Proteins of fresh cynomolgus macaque sperm [1-298 of 1492]

Semen was collected by electro-ejaculation from adult male cynomolgus macaques. An aliquot was washed in buffer and analysed fresh, without freezing, as the reference for a cryopreservation study.

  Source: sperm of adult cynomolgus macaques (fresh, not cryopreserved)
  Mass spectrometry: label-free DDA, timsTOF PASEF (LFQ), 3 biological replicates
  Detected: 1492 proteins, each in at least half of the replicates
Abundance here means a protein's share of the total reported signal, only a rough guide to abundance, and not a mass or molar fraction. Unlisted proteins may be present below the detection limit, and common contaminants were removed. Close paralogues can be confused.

  A-kinase anchor protein 4(predicted) (AKAP4) — 3.8%
  Tubulin alpha chain (A0A2K5U687) — 3.2%
  Tubulin beta-4A chain (TUBB4A) — 2.3%
  Phosphoglycerate kinase 2 (PGK2) — 1.4%
  Outer dense fiber protein 2 (ODF2) — 1.3%
  L-lactate dehydrogenase (LDHC) — 1.3%
  Aconitate hydratase, mitochondrial (ACO2) — 1.3%
  Glyceraldehyde-3-phosphate dehydrogenase (A0A2K5WIM9) — 1.2%
  Beta-defensin 126 (DEFB126) — 1.1%
  A-kinase anchor protein 3(predicted) (AKAP3) — 1%
  Sp38(predicted) (ZPBP) — 0.93%
  Pyruvate dehydrogenase E1 component subunit beta (PDHB) — 0.92%
  ATP synthase subunit beta (ATP5F1B) — 0.91%
  Phosphoglycerate mutase (PGAM2) — 0.89%
  Zonadhesin(predicted) (ZAN) — 0.82%
  Triosephosphate isomerase (TPI1) — 0.79%
  Proacrosin-binding protein sp32(predicted) (A0A2K5UCT2) — 0.79%
  Heat shock 70 kDa protein 1-like (HSPA1L) — 0.74%
  Heat shock protein HSP 90-alpha (HSP90AA1) — 0.72%
  Glutathione peroxidase (GPX4) — 0.71%
  Glutathione S-transferase (GSTM3) — 0.7%
  Macaca fascicularis brain cDNA clone: QorA-10692, similar to human voltage-dependent anion channel 2 (VDAC2), mRNA, RefSeq: NM_003375.2 (I7GHF1) — 0.7%
  Lysozyme E(predicted) (G7Q2M1) — 0.68%
  Acrosin (ACR) — 0.67%
  Brain cDNA, clone: QtrA-12443, similar to human ubiquinol-cytochrome c reductase core protein II(UQCRC2) (Q4R4W6) — 0.67%
  L-lactate dehydrogenase A-like 6B (LDHAL6B) — 0.66%
  Succinate dehydrogenase [ubiquinone] flavoprotein subunit, mitochondrial (SDHA) — 0.66%
  Pyruvate kinase (PKM) — 0.65%
  Hexokinase 1(predicted) (HK1) — 0.62%
  Trifunctional enzyme subunit alpha, mitochondrial(predicted) (HADHA) — 0.61%
  Voltage-dependent anion-selective channel protein 3 isoform 1(predicted) (VDAC3) — 0.6%
  Glucose-6-phosphate isomerase (GPI) — 0.6%
  Acetyltransferase component of pyruvate dehydrogenase complex (DLAT) — 0.59%
  Fructose-bisphosphate aldolase (A0A2K5UW82) — 0.57%
  Tektin-5 (TEKT5) — 0.57%
  SPACA9 isoform 2(predicted) (SPACA9) — 0.56%
  Protein kinase cAMP-dependent regulatory type II alpha isoform 1 (Fragment)(predicted) (PRKAR2A) — 0.55%
  Alpha-enolase (ENO1) — 0.54%
  Pyruvate dehydrogenase E1 component subunit alpha (PDHA2) — 0.52%
  Mitochondrial carrier 2 (MTCH2) — 0.5%
  Malate dehydrogenase, mitochondrial (MDH2) — 0.5%
  LRRC37B isoform 7(predicted) (A0A2K5U7V9) — 0.46%
  DNAH8 isoform 1(predicted) (DNAH8) — 0.45%
  Protein FOAP-11(predicted) (G7PB93) — 0.43%
  Peroxiredoxin (PRDX5) — 0.42%
  Four and a half LIM domains 1(predicted) (FHL1) — 0.42%
  LRRC37AB_C domain-containing protein (A0A2K5UKU1) — 0.41%
  Epididymis-specific type IV collagenase-like protein(predicted) (G7PY11) — 0.4%
  Glycerol kinase 2(predicted) (GK2) — 0.4%
  T-complex protein 1 subunit gamma (CCT3) — 0.4%
  ATP-dependent 6-phosphofructokinase (A0A2K5VIX5) — 0.39%
  Lysozyme C(predicted) (SPACA3) — 0.39%
  SCP domain-containing protein (GLIPR1L1) — 0.39%
  Ropporin-1(predicted) (A0A2K5TM35) — 0.39%
  Semenogelin 1(predicted) (SEMG1) — 0.39%
  Dynein axonemal heavy chain 17(predicted) (DNAH17) — 0.39%
  Sorbitol dehydrogenase (SORD) — 0.38%
  Izumo sperm-egg fusion protein 4 (IZUMO4) — 0.38%
  ATP synthase subunit alpha (A0A2K5TVD8) — 0.37%
  Electron transfer flavoprotein subunit alpha, mitochondrial (ETFA) — 0.36%
  C1orf56 isoform 1(predicted) (C1orf56) — 0.36%
  ACRV1 isoform 3(predicted) (ACRV1) — 0.35%
  AMP-binding domain-containing protein (ACSBG2) — 0.34%
  CYTOSOL_AP domain-containing protein (LAP3) — 0.33%
  T-complex protein 1 subunit beta (CCT2) — 0.32%
  T-complex protein 1 subunit theta (CCT8) — 0.32%
  Succinate dehydrogenase [ubiquinone] iron-sulfur subunit, mitochondrial (G7NUQ9) — 0.32%
  Dihydrolipoyl dehydrogenase, mitochondrial (DLD) — 0.32%
  14_3_3 domain-containing protein (G7PCF6) — 0.31%
  L-lactate dehydrogenase A chain (LDHA) — 0.31%
  Carn_acyltransf domain-containing protein (CRAT) — 0.31%
  Folate gamma-glutamyl hydrolase (GGH) — 0.31%
  Sperm microtubule inner protein 6 (SPMIP6) — 0.31%
  Amine oxidase (IL4I1) — 0.3%
  Heat shock 60kDa protein 1 (Chaperonin)(predicted) (HSPD1) — 0.3%
  Cytochrome c oxidase subunit 7A2, mitochondrial(predicted) (A0A2K5UMS6) — 0.3%
  Very long-chain specific acyl-CoA dehydrogenase, mitochondrial (ACADVL) — 0.3%
  Transmembrane protein 190(predicted) (TMEM190) — 0.28%
  SHSP domain-containing protein (ODF1) — 0.28%
  Tektin-3(predicted) (TEKT3) — 0.27%
  NADH-ubiquinone oxidoreductase 75 kDa subunit, mitochondrial (NDUFS1) — 0.26%
  ADP/ATP translocase 4 (SLC25A31) — 0.26%
  Isoaspartyl peptidase/L-asparaginase (ASRGL1) — 0.25%
  Actin, cytoplasmic 1 (ACTB) — 0.25%
  Beta-microseminoprotein (MSMB) — 0.25%
  T-complex protein 1 subunit eta (CCT7) — 0.25%
  Macaca fascicularis brain cDNA clone: QmoA-10829, similar to human ubiquinol-cytochrome c reductase core protein I(UQCRC1), mRNA, RefSeq: NM_003365.2 (UQCRC1) — 0.25%
  2-oxoglutarate dehydrogenase complex component E1 (OGDH) — 0.25%
  Dynein light chain 1, cytoplasmic (DYNLL1) — 0.24%
  PEBP4 isoform 1(predicted) (PEBP4) — 0.23%
  Lipocln_cytosolic_FA-bd_dom domain-containing protein (LCN2) — 0.23%
  Superoxide dismutase [Cu-Zn] (SOD1) — 0.23%
  Sperm equatorial segment protein 1 (SPESP1) — 0.23%
  AMP-binding domain-containing protein (ACSL1) — 0.23%
  Secretory leukocyte peptidase inhibitor(predicted) (SLPI) — 0.22%
  Sperm surface protein Sp17 (SPA17) — 0.22%
  Serine/threonine-protein phosphatase (A0A2K5TWA0) — 0.22%
  Fibrous sheath CABYR binding protein(predicted) (FSCB) — 0.21%
  Pentaxin (APCS) — 0.21%
  Glutamine synthetase (GLUL) — 0.21%
  Heat shock 70kDa protein 2, isoform CRA_a(predicted) (HSPA2) — 0.21%
  DECR1 isoform 9(predicted) (A0A2K5UZI8) — 0.21%
  Lipocln_cytosolic_FA-bd_dom domain-containing protein (PTGDS) — 0.21%
  T-complex protein 1 subunit alpha (TCP1) — 0.2%
  EF-hand domain-containing protein (DNAH7) — 0.2%
  3-hydroxyisobutyryl-CoA hydrolase, mitochondrial (A0A2K5VSZ9) — 0.2%
  Tektin 4(predicted) (TEKT4) — 0.2%
  3-hydroxyisobutyrate dehydrogenase (HIBADH) — 0.2%
  Isoleucine--tRNA ligase, mitochondrial (IARS2) — 0.2%
  Sperm acrosome membrane-associated protein 1(predicted) (SPACA1) — 0.19%
  Citrate synthase, mitochondrial (CS) — 0.19%
  TIP120 domain-containing protein (CAND1) — 0.19%
  Outer dense fiber of sperm tails protein 3(predicted) (ODF3) — 0.19%
  Glyceraldehyde-3-phosphate dehydrogenase (GAPDH) — 0.19%
  Succinyl-CoA:3-ketoacid-coenzyme A transferase (OXCT1) — 0.19%
  GK isoform 2(predicted) (GK) — 0.19%
  FAM166A isoform 2(predicted) (FAM166A) — 0.19%
  T0143862 isoform 1(predicted) (A0A2K5WBZ7) — 0.19%
  ES1 protein homolog, mitochondrial isoform Ia(predicted) (A0A2K5WTD9) — 0.18%
  Tubulin polymerization-promoting protein family member 2 (TPPP2) — 0.18%
  Fibrous sheath interacting protein 2(predicted) (FSIP2) — 0.18%
  Macaca fascicularis brain cDNA clone: QbsB-10949, similar to human cytochrome c oxidase subunit IV isoform 1 (COX4I1), mRNA, RefSeq: NM_001861.2 (A0A2K5WGK4) — 0.18%
  Macaca fascicularis brain cDNA clone: QbsB-10960, similar to human calmodulin 2 (phosphorylase kinase, delta) (CALM2), mRNA, RefSeq: NM_001743.3 (CALM1) — 0.18%
  CD59 glycoprotein (CD59) — 0.18%
  T-complex protein 1 subunit epsilon (CCT5) — 0.18%
  MROH2B isoform 5(predicted) (MROH2B) — 0.18%
  Clusterin (CLU) — 0.18%
  Arm_2 domain-containing protein (ARMC12) — 0.17%
  Protein kinase cAMP-activated catalytic subunit alpha(predicted) (PRKACA) — 0.17%
  Extracellular matrix protein 1 isoform 1(predicted) (ECM1) — 0.17%
  Prostate-specific antigen (KLK3) — 0.17%
  Trifunctional enzyme subunit beta, mitochondrial (HADHB) — 0.17%
  Isocitrate dehydrogenase [NAD] subunit alpha, mitochondrial (IDH3A) — 0.17%
  Tektin-2 (TEKT2) — 0.17%
  Cytochrome c oxidase subunit (COX6B2) — 0.16%
  EF-hand calcium-binding domain-containing protein 6 (EFCAB6) — 0.16%
  Lysozyme like 6 (LYZL6) — 0.16%
  Epididymis luminal protein 220(predicted) (VCP) — 0.16%
  Chaperonin containing TCP1 subunit 6B (CCT6B) — 0.16%
  Bifunctional ATP-dependent dihydroxyacetone kinase/FAD-AMP lyase (Cyclizing)(predicted) (TKFC) — 0.16%
  Aminopeptidase (NPEPPS) — 0.16%
  C4b-binding protein alpha chain-like(predicted) (C4BPA) — 0.16%
  Proteasome activator complex subunit 4(predicted) (PSME4) — 0.16%
  ShKT domain-containing protein (CRISP1) — 0.16%
  Fumarate hydratase, mitochondrial (FH) — 0.16%
  Coiled-coil domain containing 200(predicted) (CCDC200) — 0.16%
  Ig-like domain-containing protein (BSG) — 0.16%
  Calcium-transporting ATPase (ATP2B4) — 0.16%
  Acetyl-CoA acetyltransferase, mitochondrial (ACAT1) — 0.16%
  Succinate--CoA ligase (SUCLG1) — 0.15%
  IQ domain-containing protein N (IQCN) — 0.15%
  3-hydroxyacyl-CoA dehydrogenase type-2 isoform 1(predicted) (A0A2K5V7Z8) — 0.15%
  ACB domain-containing protein (ECI2) — 0.15%
  HSPA9 isoform 1(predicted) (A0A2K5VSN4) — 0.15%
  Cytochrome c domain-containing protein (G7P0Q2) — 0.15%
  Peptidase S1 domain-containing protein (A0A2K5WN73) — 0.15%
  Long-chain specific acyl-CoA dehydrogenase, mitochondrial (ACADL) — 0.15%
  Alpha-mann_mid domain-containing protein (MAN2C1) — 0.15%
  EF-hand domain containing 1(predicted) (EFHC1) — 0.14%
  Dihydrolipoamide acetyltransferase component of pyruvate dehydrogenase complex (A0A2K5TRD1) — 0.14%
  CCDC136 isoform 7(predicted) (CCDC136) — 0.14%
  Mitochondrial pyruvate carrier (MPC2) — 0.14%
  NT5C1B isoform 3(predicted) (NT5C1B) — 0.14%
  Signal regulatory protein delta (SIRPD) — 0.14%
  Tripeptidyl peptidase 2(predicted) (TPP2) — 0.14%
  Ras-related protein Rab-2B isoform 1(predicted) (RAB2B) — 0.14%
  ATP synthase F(1) complex subunit gamma, mitochondrial (ATP5F1C) — 0.14%
  HATPase_c domain-containing protein (TRAP1) — 0.14%
  Protein NipSnap-like protein 3A(predicted) (NIPSNAP3A) — 0.13%
  ACPP isoform 1(predicted) (ACPP) — 0.13%
  Proteasome subunit alpha type (Q4R6D8) — 0.13%
  Acyl-CoA dehydrogenase family member 9, mitochondrial(predicted) (ACAD9) — 0.13%
  FAA_hydrolase domain-containing protein (FAHD2B) — 0.13%
  Stabilizer of axonemal microtubules 1 (SAXO1) — 0.13%
  6PF2K domain-containing protein (A0A2K5VWX1) — 0.13%
  Cytochrome c oxidase subunit 6B1 (COX6B1) — 0.13%
  Parkin coregulated gene protein isoform 2(predicted) (PACRG) — 0.13%
  Aspartate aminotransferase, mitochondrial (GOT2) — 0.12%
  Sodium/potassium-transporting ATPase subunit alpha (ATP1A4) — 0.12%
  Heat shock 70 kDa protein 4L(predicted) (HSPA4L) — 0.12%
  Protein kinase domain-containing protein (A0A2K5TL09) — 0.12%
  Putative saccharopine dehydrogenase(predicted) (A0A2K5VR21) — 0.12%
  MFS domain-containing protein (A0A2K5VUT2) — 0.12%
  Medium-chain specific acyl-CoA dehydrogenase, mitochondrial (ACADM) — 0.12%
  Carnitine O-palmitoyltransferase 1, muscle isoform isoform a(predicted) (G7PG77) — 0.12%
  Delta(3,5)-Delta(2,4)-dienoyl-CoA isomerase, mitochondrial(predicted) (ECH1) — 0.12%
  Coiled-coil domain-containing protein 105(predicted) (CCDC105) — 0.12%
  EF-hand domain-containing family member C2 (Fragment)(predicted) (EFHC2) — 0.12%
  Enoyl-CoA hydratase, mitochondrial(predicted) (A0A2K5W0Z6) — 0.12%
  Vesicle-associated membrane protein 3 (VAMP3) — 0.12%
  Ubiquitin-ribosomal protein eL40 fusion protein (UBA52) — 0.12%
  Heat shock protein HSP 90-beta (HSP90AB1) — 0.12%
  ETF domain-containing protein (A0A2K5U9R3) — 0.12%
  26S proteasome non-ATPase regulatory subunit 1 (PSMD1) — 0.12%
  M16C_associated domain-containing protein (PITRM1) — 0.12%
  NADH dehydrogenase [ubiquinone] flavoprotein 1, mitochondrial (NDUFV1) — 0.12%
  Amidase domain-containing protein (FAAH) — 0.12%
  Cytosolic acyl coenzyme A thioester hydrolase isoform hBACHd(predicted) (ACOT7) — 0.11%
  Threonine synthase-like 1 (THNSL1) — 0.11%
  CULLIN_2 domain-containing protein (CUL3) — 0.11%
  Acyl-CoA dehydrogenase short chain(predicted) (ACADS) — 0.11%
  Testis cDNA, clone: QtsA-15424, similar to human mitochondrial capsule selenoprotein (MCSP), nucleargene encoding mitochondrial protein (SMCP) — 0.11%
  NPC intracellular cholesterol transporter 2 (NPC2) — 0.11%
  Sodium/potassium-transporting ATPase subunit beta (I7G806) — 0.11%
  C10orf82 isoform 4(predicted) (C10orf82) — 0.11%
  Phosphoglycerate kinase 1 (PGK1) — 0.11%
  Outer dense fiber of sperm tails 3B(predicted) (A0A2K5TYR9) — 0.11%
  Ig-like domain-containing protein (A0A2K5UKH0) — 0.1%
  NmrA domain-containing protein (NDUFA9) — 0.1%
  DNAH1 isoform 1(predicted) (DNAH1) — 0.1%
  Hyaluronidase PH-20 (SPAM1) — 0.1%
  Aspartate aminotransferase, cytoplasmic (GOT1) — 0.1%
  Vimentin (VIM) — 0.1%
  RIIa domain-containing protein (A0A2K5UDQ6) — 0.1%
  ATP synthase subunit d, mitochondrial (A0A2K5U1U7) — 0.1%
  Tektin-1(predicted) (TEKT1) — 0.1%
  SERPIN domain-containing protein (SERPINA5) — 0.1%
  Inorganic pyrophosphatase 2, mitochondrial isoform 1 (Fragment)(predicted) (A0A2K5X080) — 0.1%
  NADH dehydrogenase [ubiquinone] flavoprotein 2, mitochondrial(predicted) (A0A2K5TUC5) — 0.1%
  Semenogelin-2 (SEMG2) — 0.099%
  Succinate dehydrogenase complex subunit C integral membrane protein 15kDa isoform 2 (Fragment)(predicted) (A0A2K5VYK6) — 0.099%
  AB hydrolase-1 domain-containing protein (ABHD10) — 0.097%
  SERPIN domain-containing protein (SERPINA2) — 0.097%
  Radial spokehead-like 1(predicted) (RSPH6A) — 0.097%
  Disintegrin and metalloproteinase domain-containing protein 5 (ADAM5) — 0.097%
  Dynein heavy chain 6, axonemal(predicted) (DNAH6) — 0.096%
  Mitochondria-eating protein (SPATA18) — 0.096%
  NADH dehydrogenase [ubiquinone] 1 alpha subcomplex subunit 8 (NDUFA8) — 0.095%
  Angiotensin-converting enzyme (ACE) — 0.094%
  Myeloid-associated differentiation marker(predicted) (MYADM) — 0.093%
  Axonemal beta dynein heavy chain 2(predicted) (DNAH2) — 0.093%
  Cytochrome b-c1 complex subunit Rieske, mitochondrial (A0A2K5UEN0) — 0.093%
  Ras-related protein Rab-2A (RAB2A) — 0.092%
  Dynein axonemal heavy chain 3(predicted) (DNAH3) — 0.092%
  T-complex protein 1 subunit delta (A0A2K5UVF2) — 0.091%
  Calpain 11(predicted) (CAPN11) — 0.091%
  cAMP-dependent protein kinase catalytic subunit gamma(predicted) (PRKACG) — 0.09%
  PGP isoform 1(predicted) (PGP) — 0.088%
  Fructose-bisphosphate aldolase C (ALDOC) — 0.088%
  SPATA19 isoform 1(predicted) (SPATA19) — 0.088%
  ATP-dependent 6-phosphofructokinase (PFKM) — 0.088%
  Kelch like family member 10 (KLHL10) — 0.087%
  Complex1_49kDa domain-containing protein (A0A2K5TSC1) — 0.087%
  Testis-specific gene A2 protein(predicted) (RSPH1) — 0.087%
  Complex1_30kDa domain-containing protein (NDUFS3) — 0.086%
  DNAH10 isoform 1(predicted) (DNAH10) — 0.085%
  Armadillo repeat-containing protein 4(predicted) (ARMC4) — 0.085%
  Zona pellucida binding protein 2 (ZPBP2) — 0.085%
  DNAH12 isoform 2(predicted) (A0A2K5UTV2) — 0.084%
  3-ketoacyl-CoA thiolase, mitochondrial(predicted) (A0A2K5TPF7) — 0.084%
  Isochorismatase domain-containing protein 2 (ISOC2) — 0.084%
  UBA_e1_C domain-containing protein (UBA1) — 0.083%
  BIG2 domain-containing protein (NUP210L) — 0.083%
  WD_REPEATS_REGION domain-containing protein (DNAI1) — 0.083%
  MICOS complex subunit MIC60 (IMMT) — 0.08%
  ATP-citrate synthase (ACLY) — 0.079%
  Succinate--CoA ligase [ADP-forming] subunit beta, mitochondrial (SUCLA2) — 0.078%
  Acyl carrier protein (A0A2K5UFV7) — 0.077%
  T-complex protein 1 subunit zeta isoform a(predicted) (A0A2K5U1N8) — 0.077%
  Testis cDNA, clone: QtsA-17152, similar to human chromosome 7 open reading frame 31 (C7orf31) (SPMIP4) — 0.077%
  Clathrin heavy chain (CLTC) — 0.076%
  Axonemal dynein light intermediate polypeptide 1 (DNALI1) — 0.076%
  cAMP-dependent protein kinase type I-alpha regulatory subunit(predicted) (A0A2K5UUV7) — 0.076%
  Lipoyl-binding domain-containing protein (DLST) — 0.075%
  Proteasome subunit beta (PSMB5) — 0.075%
  NADH dehydrogenase [ubiquinone] 1 beta subcomplex subunit 9(predicted) (NDUFB9) — 0.075%
  NADH dehydrogenase [ubiquinone] 1 alpha subcomplex subunit 13 (NDUFA13) — 0.073%
  Enoyl-CoA delta isomerase 1(predicted) (ECI1) — 0.073%
  ATP5J2 isoform 5(predicted) (A0A2K5TLU9) — 0.072%
  Malate dehydrogenase (MDH1) — 0.071%
  Ribonuclease A family member 9 (inactive) (RNASE9) — 0.071%
  Ras GTPase-activating-like protein IQGAP2 (Fragment)(predicted) (IQGAP2) — 0.07%
  TMDC I(predicted) (A0A2K5VBT4) — 0.07%
  Septin-type G domain-containing protein (A0A2K5WME6) — 0.069%
  Calmin(predicted) (CLMN) — 0.069%
  Thioredoxin domain-containing protein (A0A2K5UJM1) — 0.068%
  ATP synthase subunit b, mitochondrial(predicted) (A0A2K5TRC9) — 0.068%
  CFAP77 isoform 1(predicted) (CFAP77) — 0.068%
  Cilia- and flagella-associated protein 52 (CFAP52) — 0.068%
  Proteasome subunit alpha type-1 (PSMA1) — 0.068%
  Aldedh domain-containing protein (G7NU30) — 0.068%
  Fructose-bisphosphate aldolase (A0A2K5UWB1) — 0.067%
  NADH dehydrogenase [ubiquinone] 1 alpha subcomplex subunit 5 (NDUFA5) — 0.067%
  Testis cDNA clone: QtsA-20009, similar to human proteasome (prosome, macropain) 26S subunit, non-ATPase,11 (PSMD11) (A0A2K5WXW8) — 0.067%
  Hormone-sensitive lipase (LIPE) — 0.066%
  Serine/threonine-protein phosphatase 2A activator (PTPA) — 0.066%
  PHB domain-containing protein (PHB2) — 0.066%
  PINLYP isoform 2(predicted) (PINLYP) — 0.066%
  10 kDa heat shock protein, mitochondrial(predicted) (G7PJL0) — 0.066%
  CAP-Gly domain-containing protein (A0A2K5TMW3) — 0.065%
  Isocitrate dehydrogenase [NAD] subunit beta, mitochondrial (IDH3B) — 0.065%
  Phosphatidylethanolamine-binding protein 1 (PEBP1) — 0.065%
  Testicular Metalloprotease-like, Disintegrin-like, Cysteine-rich protein IVa(predicted) (A0A2K5UJ82) — 0.064%
  Enkurin, TRPC channel interacting protein (ENKUR) — 0.064%
  26S proteasome non-ATPase regulatory subunit 2 (PSMD2) — 0.064%
  Nucleoside diphosphate kinase 7 (NME7) — 0.064%
  Cytochrome c oxidase subunit 5B(predicted) (A0A2K5WJC2) — 0.063%
  ShKT domain-containing protein (A0A2K5W4D9) — 0.063%

The most abundant proteins are those of the flagellum and its fibrous sheath (AKAP4, AKAP3, ODF2, tubulins) and sperm-specific glycolytic and pyruvate-metabolism isozymes (PGK2, LDHC, PDHA2). Acrosomal and egg-binding proteins such as acrosin, ZPBP and zonadhesin are also prominent. DEFB126 is secreted by the epididymis and coats the sperm surface, so it reflects protein taken up from the reproductive fluids.